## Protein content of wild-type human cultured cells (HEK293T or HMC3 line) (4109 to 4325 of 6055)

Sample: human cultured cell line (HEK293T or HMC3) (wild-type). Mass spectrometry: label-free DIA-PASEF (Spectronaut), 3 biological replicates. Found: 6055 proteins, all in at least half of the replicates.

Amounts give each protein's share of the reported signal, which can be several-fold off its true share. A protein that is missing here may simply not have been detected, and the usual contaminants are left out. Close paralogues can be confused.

SELENOH (Selenoprotein H) [Q8IZQ5]: 20 ppm; DYNC2I2 (Cytoplasmic dynein 2 intermediate chain 2) [Q96EX3]: 20 ppm; YAP1 (Transcriptional coactivator YAP1) [P46937]: 20 ppm; SIPA1 (Signal-induced proliferation-associated protein 1) [Q96FS4]: 20 ppm; NSRP1 (Nuclear speckle splicing regulatory protein 1) [Q9H0G5]: 20 ppm; TBCEL (Tubulin-specific chaperone cofactor E-like protein) [Q5QJ74]: 20 ppm; DIP2B (Disco-interacting protein 2 homolog B) [Q9P265]: 20 ppm; MTERF3 (Transcription termination factor 3, mitochondrial) [Q96E29]: 20 ppm; YPEL5 (Protein yippee-like 5) [P62699]: 20 ppm; AMFR (E3 ubiquitin-protein ligase AMFR) [Q9UKV5]: 20 ppm; GYG1 (Glycogenin-1) [P46976]: 20 ppm; ANAPC16 (Anaphase-promoting complex subunit 16) [Q96DE5]: 20 ppm; BARGIN (Bargin) [Q6ZT62]: 20 ppm; CCDC25 (Coiled-coil domain-containing protein 25) [Q86WR0]: 20 ppm; TBC1D10A (TBC1 domain family member 10A) [Q9BXI6]: 20 ppm; OARD1 (ADP-ribose glycohydrolase OARD1) [Q9Y530]: 20 ppm; MED6 (Mediator of RNA polymerase II transcription subunit 6) [O75586]: 20 ppm; HSPA13 (Heat shock 70 kDa protein 13) [P48723]: 20 ppm; SNCB (Beta-synuclein) [Q16143]: 20 ppm; NOL8 (Nucleolar protein 8) [Q76FK4]: 20 ppm; MED12 (Mediator of RNA polymerase II transcription subunit 12) [Q93074]: 20 ppm; HMOX1 (Heme oxygenase 1) [P09601]: 20 ppm; STXBP1 (Syntaxin-binding protein 1) [P61764]: 20 ppm; CCDC50 (Coiled-coil domain-containing protein 50) [Q8IVM0]: 20 ppm; PDPK1/PDPK2P (3-phosphoinositide-dependent protein kinase 1) [O15530]: 20 ppm; SLC27A2 (Long-chain fatty acid transport protein 2) [O14975]: 20 ppm; ELP4 (Elongator complex protein 4) [A0A1W2PNY5]: 20 ppm; FECH (Ferrochelatase, mitochondrial) [P22830]: 20 ppm.
TSR3 (18S rRNA aminocarboxypropyltransferase) [Q9UJK0]: 20 ppm; NFX1 (Transcriptional repressor NF-X1) [Q12986]: 20 ppm; RAB10 (Ras-related protein Rab-10) [P61026]: 20 ppm; TADA2B (Transcriptional adapter 2-beta) [Q86TJ2]: 20 ppm; CMTR1 (Cap-specific mRNA (nucleoside-2'-O-)-methyltransferase 1) [Q8N1G2]: 20 ppm; RUSF1 (RUS family member 1) [Q96GQ5]: 20 ppm; KIF14 (Kinesin-like protein KIF14) [Q15058]: 20 ppm; PAG1 (Phosphoprotein associated with glycosphingolipid-enriched microdomains 1) [Q9NWQ8]: 20 ppm; TMEM30A (Cell cycle control protein 50A) [Q9NV96]: 20 ppm; NSMCE4A (Non-structural maintenance of chromosomes element 4 homolog A) [Q9NXX6]: 20 ppm; KDM1B (Lysine-specific histone demethylase 2) [Q8NB78]: 20 ppm; GTSE1 (G2 and S phase-expressed protein 1) [Q9NYZ3]: 20 ppm; RLIG1 (RNA ligase 1) [Q8N999]: 20 ppm; GCA (Grancalcin) [P28676]: 20 ppm; NSUN6 (tRNA (cytosine(72)-C(5))-methyltransferase NSUN6) [Q8TEA1]: 20 ppm; PAPOLG (Poly(A) polymerase gamma) [Q9BWT3]: 20 ppm; MBD1 (Methyl-CpG-binding domain protein 1) [Q9UIS9]: 20 ppm; MED8 (Mediator of RNA polymerase II transcription subunit 8) [Q96G25]: 20 ppm; CRCP (DNA-directed RNA polymerase III subunit RPC9) [O75575]: 20 ppm; ACADVL (Very long-chain specific acyl-CoA dehydrogenase, mitochondrial) [P49748]: 20 ppm; MMADHC (Cobalamin trafficking protein CblD) [Q9H3L0]: 20 ppm; DNASE2 (Deoxyribonuclease-2-alpha) [O00115]: 20 ppm; SBF1 (Myotubularin-related protein 5) [O95248]: 20 ppm; KNTC1 (Kinetochore-associated protein 1) [P50748]: 20 ppm; NEMP1 (Nuclear envelope integral membrane protein 1) [O14524]: 20 ppm; HELZ (Probable helicase with zinc finger domain) [P42694]: 19 ppm; INTS6 (Integrator complex subunit 6) [Q9UL03]: 19 ppm; DHODH (Dihydroorotate dehydrogenase (quinone), mitochondrial) [Q02127]: 19 ppm.
PBX2 (Pre-B-cell leukemia transcription factor 2) [P40425]: 19 ppm; TONSL (Tonsoku-like protein) [Q96HA7]: 19 ppm; NCAPH2 (Condensin-2 complex subunit H2) [Q6IBW4]: 19 ppm; HEATR6 (HEAT repeat-containing protein 6) [Q6AI08]: 19 ppm; RFX1 (MHC class II regulatory factor RFX1) [P22670]: 19 ppm; DENND6A (Protein DENND6A) [Q8IWF6]: 19 ppm; TRMT10A (tRNA methyltransferase 10 homolog A) [Q8TBZ6]: 19 ppm; TOR1B (Torsin-1B) [O14657]: 19 ppm; UNC119B (Protein unc-119 homolog B) [A6NIH7]: 19 ppm; DCP1B (mRNA-decapping enzyme 1B) [Q8IZD4]: 19 ppm; DESI1 (Desumoylating isopeptidase 1) [Q6ICB0]: 19 ppm; GPN2 (GPN-loop GTPase 2) [Q9H9Y4]: 19 ppm; DUSP12 (Dual specificity protein phosphatase 12) [Q9UNI6]: 19 ppm; THG1L (Probable tRNA(His) guanylyltransferase) [Q9NWX6]: 19 ppm; DPY19L1 (Dpy-19 like C-mannosyltransferase 1) [A0A1B0GW05]: 19 ppm; SLC4A7 (Sodium bicarbonate cotransporter 3) [Q9Y6M7]: 19 ppm; SIRT3 (NAD-dependent protein deacetylase sirtuin-3, mitochondrial) [Q9NTG7]: 19 ppm; DDHD2 (Triacylglycerol hydrolase DDHD2) [O94830]: 19 ppm; RBM4B (RNA-binding protein 4B) [Q9BQ04]: 19 ppm; C11orf68 (UPF0696 protein C11orf68) [Q9H3H3]: 19 ppm; BEND3 (BEN domain-containing protein 3) [Q5T5X7]: 19 ppm; ETNK1 (Ethanolamine kinase 1) [Q9HBU6]: 19 ppm; WDR89 (WD repeat-containing protein 89) [Q96FK6]: 19 ppm; AFG2B (ATPase family gene 2 protein homolog B) [Q9BVQ7]: 19 ppm; PANK2 (Pantothenate kinase 2, mitochondrial) [Q9BZ23]: 19 ppm; CXXC1 (CXXC-type zinc finger protein 1) [Q9P0U4]: 19 ppm; OS9 (Protein OS-9) [Q13438]: 19 ppm; MTCH1 (Mitochondrial carrier homolog 1) [Q9NZJ7]: 19 ppm.
VCPIP1 (Deubiquitinating protein VCPIP1) [Q96JH7]: 19 ppm; MAZ (Myc-associated zinc finger protein) [P56270]: 19 ppm; MRPL33 (Large ribosomal subunit protein bL33m) [O75394]: 19 ppm; VPS53 (Vacuolar protein sorting-associated protein 53 homolog) [Q5VIR6]: 19 ppm; SRGAP2 (SLIT-ROBO Rho GTPase-activating protein 2) [O75044]: 19 ppm; CDC42BPB (Serine/threonine-protein kinase MRCK beta) [Q9Y5S2]: 19 ppm; ANLN (Anillin) [Q9NQW6]: 19 ppm; RAB5B (Ras-related protein Rab-5B) [P61020]: 19 ppm; RNF25 (E3 ubiquitin-protein ligase RNF25) [Q96BH1]: 19 ppm; PODXL2 (Podocalyxin-like protein 2) [Q9NZ53]: 19 ppm; ATP2C1 (Calcium-transporting ATPase type 2C member 1) [P98194]: 19 ppm; FBXL18 (F-box/LRR-repeat protein 18) [Q96ME1]: 19 ppm; CGN (Cingulin) [Q9P2M7]: 19 ppm; ZMYND8 (MYND-type zinc finger-containing chromatin reader ZMYND8) [Q9ULU4]: 19 ppm; CUX1 (Homeobox protein cut-like 1) [P39880]: 19 ppm; INTS2 (Integrator complex subunit 2) [Q9H0H0]: 19 ppm; ATR (Serine/threonine-protein kinase ATR) [Q13535]: 19 ppm; HAUS1 (HAUS augmin-like complex subunit 1) [Q96CS2]: 19 ppm; USP36 (Ubiquitin carboxyl-terminal hydrolase 36) [Q9P275]: 19 ppm; CHMP6 (Charged multivesicular body protein 6) [Q96FZ7]: 19 ppm; ZBTB33 (Transcriptional regulator Kaiso) [Q86T24]: 19 ppm; TIMM29 (Mitochondrial import inner membrane translocase subunit Tim29) [Q9BSF4]: 19 ppm; MYL6B (Myosin light chain 6B) [P14649]: 19 ppm; DDA1 (DET1- and DDB1-associated protein 1) [Q9BW61]: 19 ppm; SUDS3 (Sin3 histone deacetylase corepressor complex component SDS3) [Q9H7L9]: 19 ppm; DONSON (Protein downstream neighbor of Son) [Q9NYP3]: 19 ppm; NCK2 (Cytoplasmic protein NCK2) [O43639]: 19 ppm; PTDSS1 (Phosphatidylserine synthase 1) [P48651]: 19 ppm.
TMEM201 (Transmembrane protein 201) [Q5SNT2]: 19 ppm; DLG3 (Disks large homolog 3) [Q92796]: 19 ppm; FAM117B (Protein FAM117B) [Q6P1L5]: 19 ppm; GSTA4 (Glutathione S-transferase A4) [O15217]: 19 ppm; CASK (Peripheral plasma membrane protein CASK) [O14936]: 19 ppm; PIP4K2A (Phosphatidylinositol 5-phosphate 4-kinase type-2 alpha) [P48426]: 19 ppm; YEATS4 (YEATS domain-containing protein 4) [O95619]: 19 ppm; ATP6V0A2 (V-type proton ATPase 116 kDa subunit a 2) [Q9Y487]: 19 ppm; P3H3 (Prolyl 3-hydroxylase 3) [Q8IVL6]: 19 ppm; GPR89A/GPR89B (Golgi pH regulator A) [B7ZAQ6]: 19 ppm; ZCCHC3 (Zinc finger CCHC domain-containing protein 3) [Q9NUD5]: 19 ppm; ANKMY2 (Ankyrin repeat and MYND domain-containing protein 2) [Q8IV38]: 19 ppm; RAB5IF (GEL complex subunit OPTI) [Q9BUV8]: 19 ppm; GRN (Progranulin) [P28799]: 19 ppm; ADO (2-aminoethanethiol dioxygenase) [Q96SZ5]: 19 ppm; ATG16L1 (Autophagy-related protein 16-1) [Q676U5]: 19 ppm; UBE2Z (Ubiquitin-conjugating enzyme E2 Z) [Q9H832]: 19 ppm; UBAP1 (Ubiquitin-associated protein 1) [Q9NZ09]: 19 ppm; STK3 (Serine/threonine-protein kinase 3) [Q13188]: 19 ppm; SLC1A3 (Excitatory amino acid transporter 1) [P43003]: 19 ppm; ACSF3 (Malonate--CoA ligase ACSF3, mitochondrial) [Q4G176]: 19 ppm; SBNO1 (Protein strawberry notch homolog 1) [A3KN83]: 19 ppm; CNOT6L (CCR4-NOT transcription complex subunit 6-like) [Q96LI5]: 19 ppm; AFF4 (AF4/FMR2 family member 4) [Q9UHB7]: 19 ppm; FAM120B (Constitutive coactivator of peroxisome proliferator-activated receptor gamma) [A0A0D9SEJ5]: 19 ppm; AACS (Acetoacetyl-CoA synthetase) [Q86V21]: 19 ppm; IRF3 (Interferon regulatory factor 3) [Q14653]: 19 ppm; KCTD15 (BTB/POZ domain-containing protein KCTD15) [Q96SI1]: 19 ppm.
KNL1 (Outer kinetochore KNL1 complex subunit KNL1) [Q8NG31]: 19 ppm; NFKB1 (Nuclear factor NF-kappa-B p105 subunit) [P19838]: 19 ppm; PTDSS2 (Phosphatidylserine synthase 2) [Q9BVG9]: 19 ppm; LRSAM1 (E3 ubiquitin-protein ligase LRSAM1) [Q6UWE0]: 19 ppm; MRS2 (Magnesium transporter MRS2 homolog, mitochondrial) [Q9HD23]: 18 ppm; CHDH (Choline dehydrogenase, mitochondrial) [Q8NE62]: 18 ppm; RPAP1 (RNA polymerase II-associated protein 1) [Q9BWH6]: 18 ppm; AVL9 (Late secretory pathway protein AVL9 homolog) [Q8NBF6]: 18 ppm; PUDP (Pseudouridine-5'-phosphatase) [Q08623]: 18 ppm; SDF4 (45 kDa calcium-binding protein) [Q9BRK5]: 18 ppm; SNX30 (Sorting nexin-30) [Q5VWJ9]: 18 ppm; DCAF16 (DDB1- and CUL4-associated factor 16) [Q9NXF7]: 18 ppm; ABCC4 (ATP-binding cassette sub-family C member 4) [O15439]: 18 ppm; NHERF2 (Na(+)/H(+) exchange regulatory cofactor NHE-RF2) [Q15599]: 18 ppm; MLST8 (Target of rapamycin complex subunit LST8) [Q9BVC4]: 18 ppm; SUPT20H (Transcription factor SPT20 homolog) [Q8NEM7]: 18 ppm; RAP2C (Ras-related protein Rap-2c) [Q9Y3L5]: 18 ppm; GTPBP6 (Putative GTP-binding protein 6) [O43824]: 18 ppm; DTNA (Dystrobrevin alpha) [Q9Y4J8]: 18 ppm; ACOT8 (Acyl-coenzyme A thioesterase 8) [O14734]: 18 ppm; IKBKG (Inhibitor of nuclear factor kappa B kinase regulatory subunit gamma) [C9J2V2]: 18 ppm; CDC42BPA (Serine/threonine-protein kinase MRCK alpha) [Q5VT25]: 18 ppm; CBX4 (E3 SUMO-protein ligase CBX4) [O00257]: 18 ppm; BTD (Biotinidase) [P43251]: 18 ppm; PPP2R5A (Serine/threonine-protein phosphatase 2A 56 kDa regulatory subunit alpha isoform) [Q15172]: 18 ppm; COL6A1 (Collagen alpha-1(VI) chain) [P12109]: 18 ppm; EXO1 (Exonuclease 1) [A0A024R3V2]: 18 ppm; LEF1 (Lymphoid enhancer-binding factor 1) [Q9UJU2]: 18 ppm.
GDPGP1 (GDP-D-glucose phosphorylase 1) [Q6ZNW5]: 18 ppm; ATP5F1E/ATP5F1EP2 (ATP synthase F(1) complex subunit epsilon, mitochondrial) [P56381]: 18 ppm; SH3BGRL2 (SH3 domain-binding glutamic acid-rich-like protein 2) [Q9UJC5]: 18 ppm; PTPMT1 (Phosphatidylglycerophosphatase and protein-tyrosine phosphatase 1) [Q8WUK0]: 18 ppm; ASAH1 (Acid ceramidase) [Q13510]: 18 ppm; XPO4 (Exportin-4) [Q9C0E2]: 18 ppm; AIRIM (AFG2-interacting ribosome maturation factor) [Q9NX04]: 18 ppm; TSC22D1 (TSC22 domain family protein 1) [Q15714]: 18 ppm; RAD1 (Cell cycle checkpoint protein RAD1) [O60671]: 18 ppm; SELENOK (Selenoprotein K) [Q9Y6D0]: 18 ppm; TEFM (Transcription elongation factor, mitochondrial) [Q96QE5]: 18 ppm; AKAP9 (A-kinase anchor protein 9) [Q99996]: 18 ppm; IGSF8 (Immunoglobulin superfamily member 8) [Q969P0]: 18 ppm; VRK3 (Serine/threonine-protein kinase VRK3) [Q8IV63]: 18 ppm; AVEN (Cell death regulator Aven) [Q9NQS1]: 18 ppm; MRPL35 (Large ribosomal subunit protein bL35m) [Q9NZE8]: 18 ppm; ITGA5 (Integrin alpha-5) [P08648]: 18 ppm; DSN1 (Kinetochore-associated protein DSN1 homolog) [Q9H410]: 18 ppm; ARHGEF18 (Rho guanine nucleotide exchange factor 18) [Q6ZSZ5]: 18 ppm; BABAM1 (BRISC and BRCA1-A complex member 1) [Q9NWV8]: 18 ppm; PAGR1 (PAXIP1-associated glutamate-rich protein 1) [Q9BTK6]: 18 ppm; KAT8 (Histone acetyltransferase KAT8) [Q9H7Z6]: 18 ppm; EPN2 (Epsin 2, isoform CRA_a) [B3KMB3]: 18 ppm; SUPT3H (Transcription initiation protein SPT3 homolog) [O75486]: 18 ppm; SLC30A9 (Proton-coupled zinc antiporter SLC30A9, mitochondrial) [Q6PML9]: 18 ppm; NFKBIB (NF-kappa-B inhibitor beta) [Q15653]: 18 ppm; HOMER1 (Homer protein homolog 1) [Q86YM7]: 18 ppm; PDF (Peptide deformylase, mitochondrial) [Q9HBH1]: 18 ppm.
POLR3K (DNA-directed RNA polymerase III subunit RPC10) [Q9Y2Y1]: 18 ppm; CAMK2G (Calcium/calmodulin-dependent protein kinase type II subunit gamma) [Q13555]: 18 ppm; PARVA (Alpha-parvin) [Q9NVD7]: 18 ppm; MAX (Protein max) [P61244]: 18 ppm; SYNRG (Synergin gamma) [Q9UMZ2]: 18 ppm; MAP3K4 (Mitogen-activated protein kinase kinase kinase 4) [Q9Y6R4]: 18 ppm; ABLIM1 (Actin-binding LIM protein 1) [O14639]: 18 ppm; HOOK3 (Protein Hook homolog 3) [Q86VS8]: 18 ppm; LAMTOR2 (Ragulator complex protein LAMTOR2) [Q9Y2Q5]: 18 ppm; ZNF644 (ZNF644 protein) [A7E234]: 18 ppm; MYO5A (Unconventional myosin-Va) [Q9Y4I1]: 18 ppm; CLK2 (Dual specificity protein kinase CLK2) [P49760]: 18 ppm; PRKD3 (Serine/threonine-protein kinase D3) [O94806]: 18 ppm; STX10 (Syntaxin-10) [O60499]: 18 ppm; SEPHS2 (Selenide, water dikinase 2) [Q99611]: 18 ppm; PNKP (Bifunctional polynucleotide phosphatase/kinase) [Q96T60]: 18 ppm; EIF2AK4 (eIF-2-alpha kinase GCN2) [Q9P2K8]: 18 ppm; VPS37A (Vacuolar protein sorting-associated protein 37A) [Q8NEZ2]: 18 ppm; DEGS1 (Sphingolipid delta(4)-desaturase DES1) [O15121]: 18 ppm; C9orf40 (Uncharacterized protein C9orf40) [Q8IXQ3]: 18 ppm; SMYD3 (Histone-lysine N-methyltransferase SMYD3) [Q9H7B4]: 18 ppm.